# Drosophila melanogaster Dmel\CG16787 FI07217p

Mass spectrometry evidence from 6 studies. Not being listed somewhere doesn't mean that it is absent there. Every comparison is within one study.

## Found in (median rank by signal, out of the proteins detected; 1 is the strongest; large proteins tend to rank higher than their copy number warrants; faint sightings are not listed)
larva; rank 1700 of 5000 (1 study)
head; rank 1900 of 5100 (2 studies, 1600 to 2300)
prepupa; rank 2500 of 6900 (1 study)
testis; rank 3200 of 5700 (1 study)

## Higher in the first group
Drosophila S2R+ cells | Virilizer knockdown vs lacZ control knockdown | 1.6x (n=4)
wing imaginal discs of third-instar larvae of Drosophila melanogaster | RpS3 heterozygous mutant vs wild type | 1.7x (n=3)